**Cer 18:1;O2/20:4**

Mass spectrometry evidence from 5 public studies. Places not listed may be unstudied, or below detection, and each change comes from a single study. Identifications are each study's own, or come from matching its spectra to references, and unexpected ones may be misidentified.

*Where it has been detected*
* brain organoids (Homo sapiens) [1 study]
* T3M4 cells (Homo sapiens) [1 study]
* ear skin (Mus musculus) [1 study]
* feces (Mus musculus) [1 study]
* liver (Mus musculus) [1 study]
* liver tumor (Mus musculus) [1 study]

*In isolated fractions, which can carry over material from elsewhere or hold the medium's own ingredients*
* SH-SY5Y cells, endolysosomes (Homo sapiens) [1 study]

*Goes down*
* human iPSC-derived brain organoids; PTEN and TP53 knockout vs wild type, both 4 months old: 4.8× (n=5)
* human iPSC-derived brain organoids; PTEN, TP53, CDKN2A and CDKN2B knockout vs wild type, both 4 months old: 2.9× (n=5)